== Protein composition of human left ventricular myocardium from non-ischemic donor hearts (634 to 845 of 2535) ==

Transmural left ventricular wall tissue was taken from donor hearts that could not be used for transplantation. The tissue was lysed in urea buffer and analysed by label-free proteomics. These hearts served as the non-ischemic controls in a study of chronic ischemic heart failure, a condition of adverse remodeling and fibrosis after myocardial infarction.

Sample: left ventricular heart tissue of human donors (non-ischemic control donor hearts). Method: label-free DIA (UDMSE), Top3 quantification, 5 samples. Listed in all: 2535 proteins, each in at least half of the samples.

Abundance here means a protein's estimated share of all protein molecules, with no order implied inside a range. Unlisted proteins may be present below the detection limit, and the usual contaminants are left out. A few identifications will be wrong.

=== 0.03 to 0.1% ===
* ABLIM1, Actin-binding LIM protein 1
* ACADSB, Short/branched chain specific acyl-CoA dehydrogenase, mitochondrial
* ACTN4, Alpha-actinin-4
* ACTR3, Actin-related protein 3
* ADH1A, Alcohol dehydrogenase 1A
* AHI1, Jouberin
* AHNAK2, Protein AHNAK2
* AK2, Adenylate kinase 2, mitochondrial
* AK4, Adenylate kinase 4, mitochondrial
* AKAP6, A-kinase anchor protein 6
* AKR1C3, Aldo-keto reductase family 1 member C3
* ALDH6A1, Methylmalonate-semialdehyde/malonate-semialdehyde dehydrogenase [acylating], mitochondrial
* ALDH7A1, Alpha-aminoadipic semialdehyde dehydrogenase
* ANK2, Ankyrin-2
* ANKRD30B, Ankyrin repeat domain-containing protein 30B
* APCS, Serum amyloid P-component
* APOOL, MICOS complex subunit MIC27
* ARF3, ADP-ribosylation factor 3
* ARHGAP21, Rho GTPase-activating protein 21
* ARHGEF18, Rho guanine nucleotide exchange factor 18
* ASH1L, Histone-lysine N-methyltransferase ASH1L
* ATP1A1, Sodium/potassium-transporting ATPase subunit alpha-1
* ATP2B4, Plasma membrane calcium-transporting ATPase 4
* ATP5F1E, ATP synthase F(1) complex subunit epsilon, mitochondrial
* ATP5IF1, ATPase inhibitor, mitochondrial
* ATP8B3, Phospholipid-transporting ATPase IK
* BBX, HMG box transcription factor BBX
* BCAT2, Branched-chain-amino-acid aminotransferase, mitochondrial
* BCKDHB, 2-oxoisovalerate dehydrogenase subunit beta, mitochondrial
* BDP1, Transcription factor TFIIIB component B'' homolog
* BPTF, Nucleosome-remodeling factor subunit BPTF
* BRCA2, Breast cancer type 2 susceptibility protein
* BRIP1, Fanconi anemia group J protein
* BSG, Basigin
* BSN, Protein bassoon
* CASS4, Cas scaffolding protein family member 4
* CAST, Calpastatin
* CCDC136, Coiled-coil domain-containing protein 136
* CCDC73, Coiled-coil domain-containing protein 73
* CCDC88A, Girdin
* CEP295, Centrosomal protein of 295 kDa
* CFAP57, Cilia- and flagella-associated protein 57
* CLTC, Clathrin heavy chain 1
* CLTCL1, Clathrin heavy chain 2
* CLU, Clusterin
* CNTRL, Centriolin
* COL12A1, Collagen alpha-1(XII) chain
* COL3A1, Collagen alpha-1(III) chain
* COX5A, Cytochrome c oxidase subunit 5A, mitochondrial
* CPAP, Centrosomal P4.1-associated protein
* CPS1, Carbamoyl-phosphate synthase [ammonia], mitochondrial
* CTNNB1, Catenin beta-1
* CYB5R1, NADH-cytochrome b5 reductase 1
* DBT, Lipoamide acyltransferase component of branched-chain alpha-keto acid dehydrogenase complex, mitochondrial
* DDT, D-dopachrome decarboxylase
* DGLUCY, D-glutamate cyclase, mitochondrial
* DNAH10, Dynein axonemal heavy chain 10
* DNAH12, Dynein axonemal heavy chain 12
* DNAH17, Dynein axonemal heavy chain 17
* DNAH2, Dynein axonemal heavy chain 2
* DOCK7, Dedicator of cytokinesis protein 7
* DUSP3, Dual specificity protein phosphatase 3
* DYNLL1, Dynein light chain 1, cytoplasmic
* DYNLL2, Dynein light chain 2, cytoplasmic
* DYSF, Dysferlin
* EGFR, Epidermal growth factor receptor
* EIF3B, Eukaryotic translation initiation factor 3 subunit B
* EPRS1, Bifunctional glutamate/proline--tRNA ligase
* ERN1, Serine/threonine-protein kinase/endoribonuclease IRE1
* ESD, S-formylglutathione hydrolase
* ESPL1, Separin
* FAT1, Protocadherin Fat 1
* FHAD1, Forkhead-associated domain-containing protein 1
* FIS1, Mitochondrial fission 1 protein
* FRAS1, Extracellular matrix organizing protein FRAS1
* GDI2, Rab GDP dissociation inhibitor beta
* GPD1L, Glycerol-3-phosphate dehydrogenase 1-like protein
* GPNMB, Transmembrane glycoprotein NMB
* GSTM5, Glutathione S-transferase Mu 5
* GYS1, Glycogen [starch] synthase, muscle
* H1-6, Histone H1t
* HBD, Hemoglobin subunit delta
* HELZ, Probable helicase with zinc finger domain
* HERC2, E3 ubiquitin-protein ligase HERC2
* HIP1, Huntingtin-interacting protein 1
* HSPB2, Heat shock protein beta-2
* ISOC1, Isochorismatase domain-containing protein 1
* ITIH1, Inter-alpha-trypsin inhibitor heavy chain H1
* KAT2A, Histone acetyltransferase KAT2A
* KDM2A, Lysine-specific demethylase 2A
* KMT2C, Histone-lysine N-methyltransferase 2C
* LARP1, La-related protein 1
* LETM1, Mitochondrial proton/calcium exchanger protein
* LGALS3BP, Galectin-3-binding protein
* LIG3, DNA ligase 3
* LONP1, Lon protease homolog, mitochondrial
* LRG1, Leucine-rich alpha-2-glycoprotein
* LRP1, Prolow-density lipoprotein receptor-related protein 1
* MAP2, Microtubule-associated protein 2
* MAP4, Microtubule-associated protein 4
* MCCC1, Methylcrotonoyl-CoA carboxylase subunit alpha, mitochondrial
* MGA, MAX gene-associated protein
* MICOS13, MICOS complex subunit MIC13
* MLKL, Mixed lineage kinase domain-like protein
* MROH2B, Maestro heat-like repeat-containing protein family member 2B
* MT-ND3, NADH-ubiquinone oxidoreductase chain 3
* MTCL2, Microtubule cross-linking factor 2
* MYH13, Myosin-13
* MYL12A, Myosin regulatory light chain 12A
* NACA, Nascent polypeptide-associated complex subunit alpha, muscle-specific form
* NCL, Nucleolin
* NDUFB3, NADH dehydrogenase [ubiquinone] 1 beta subcomplex subunit 3
* NEFM, Neurofilament medium polypeptide
* NEK7, Serine/threonine-protein kinase Nek7
* NES, Nestin
* NME2, Nucleoside diphosphate kinase B
* NRK, Nik-related protein kinase
* ODAD4, Outer dynein arm-docking complex subunit 4
* OGDHL, 2-oxoglutarate dehydrogenase-like, mitochondrial
* ORM2, Alpha-1-acid glycoprotein 2
* PCBP1, Poly(rC)-binding protein 1
* PCCA, Propionyl-CoA carboxylase alpha chain, mitochondrial
* PCLO, Protein piccolo
* PCNT, Pericentrin
* PGM5, Phosphoglucomutase-like protein 5
* PLB1, Phospholipase B1, membrane-associated
* PLXNB3, Plexin-B3
* POLA1, DNA polymerase alpha catalytic subunit
* POTEB2, POTE ankyrin domain family member B2
* PPARGC1B, Peroxisome proliferator-activated receptor gamma coactivator 1-beta
* PPIF, Peptidyl-prolyl cis-trans isomerase F, mitochondrial
* PPL, Periplakin
* PPP1CB, Serine/threonine-protein phosphatase PP1-beta catalytic subunit
* PPP1R12B, Protein phosphatase 1 regulatory subunit 12B
* PPP2R1A, Serine/threonine-protein phosphatase 2A 65 kDa regulatory subunit A alpha isoform
* PRUNE2, Protein prune homolog 2
* PSMA7, Proteasome subunit alpha type-7
* PYGM, Glycogen phosphorylase, muscle form
* RAB1B, Ras-related protein Rab-1B
* RAPGEF6, Rap guanine nucleotide exchange factor 6
* REEP5, Receptor expression-enhancing protein 5
* RFC1, Replication factor C subunit 1
* RGS22, Regulator of G-protein signaling 22
* RICTOR, Rapamycin-insensitive companion of mTOR
* RNF20, E3 ubiquitin-protein ligase BRE1A
* RNF213, E3 ubiquitin-protein ligase RNF213
* RPS13, Small ribosomal subunit protein uS15
* RPS3A, Small ribosomal subunit protein eS1
* RYR1, Ryanodine receptor 1
* S100A10, Protein S100-A10
* SACS, Sacsin
* SAMM50, Sorting and assembly machinery component 50 homolog
* SDHC, Succinate dehydrogenase cytochrome b560 subunit, mitochondrial
* SETX, Probable helicase senataxin
* SFN, 14-3-3 protein sigma
* SGCB, Beta-sarcoglycan
* SLK, STE20-like serine/threonine-protein kinase
* SMC3, Structural maintenance of chromosomes protein 3
* SNTA1, Alpha-1-syntrophin
* SYNM, Synemin
* TAF1L, Transcription initiation factor TFIID subunit 1-like
* TAX1BP1, Tax1-binding protein 1
* TBC1D2B, TBC1 domain family member 2B
* TCHH, Trichohyalin
* TDRD6, Tudor domain-containing protein 6
* TRAPPC12, Trafficking protein particle complex subunit 12
* TRPC4, Short transient receptor potential channel 4
* U2SURP, U2 snRNP-associated SURP motif-containing protein
* YWHAB, 14-3-3 protein beta/alpha
* YWHAQ, 14-3-3 protein theta
* ZFHX4, Zinc finger homeobox protein 4

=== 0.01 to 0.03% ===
* ABCA9, ATP-binding cassette sub-family A member 9
* ACOT9, Acyl-coenzyme A thioesterase 9, mitochondrial
* ACTN3, Alpha-actinin-3
* ADGRV1, Adhesion G-protein coupled receptor V1
* ALDH9A1, 4-trimethylaminobutyraldehyde dehydrogenase
* APC2, Adenomatous polyposis coli protein 2
* ATG2B, Autophagy-related protein 2 homolog B
* BRF1, Transcription factor IIIB 90 kDa subunit
* CDK5RAP2, CDK5 regulatory subunit-associated protein 2
* CELSR2, Cadherin EGF LAG seven-pass G-type receptor 2
* CENPF, Centromere protein F
* CFAP54, Cilia- and flagella-associated protein 54
* CNDP2, Cytosolic non-specific dipeptidase
* CRYZ, Quinone oxidoreductase
* DLEC1, Deleted in lung and esophageal cancer protein 1
* EPPK1, Epiplakin
* FAM186A, Protein FAM186A
* GJA1, Gap junction alpha-1 protein
* GLO1, Lactoylglutathione lyase
* GLRX5, Glutaredoxin-related protein 5, mitochondrial
* H3C15, Histone H3.2
* MAST2, Microtubule-associated serine/threonine-protein kinase 2
* PCCB, Propionyl-CoA carboxylase beta chain, mitochondrial
* PHPT1, 14 kDa phosphohistidine phosphatase
* PLEKHA7, Pleckstrin homology domain-containing family A member 7
* PNMA6E, Paraneoplastic antigen Ma6E
* QDPR, Dihydropteridine reductase
* RAB7A, Ras-related protein Rab-7a
* RALGDS, Ral guanine nucleotide dissociation stimulator
* RARS1, Arginine--tRNA ligase, cytoplasmic
* REV3L, DNA polymerase zeta catalytic subunit
* RPLP0, Large ribosomal subunit protein uL10
* RPN2, Dolichyl-diphosphooligosaccharide--protein glycosyltransferase subunit 2
* SLC25A6, ADP/ATP translocase 3
* SMC2, Structural maintenance of chromosomes protein 2
* SYNJ1, Synaptojanin-1
* TPT1, Translationally-controlled tumor protein
* TXN, Thioredoxin
* UBR5, E3 ubiquitin-protein ligase UBR5
* USP34, Ubiquitin carboxyl-terminal hydrolase 34
* ZC3H13, Zinc finger CCCH domain-containing protein 13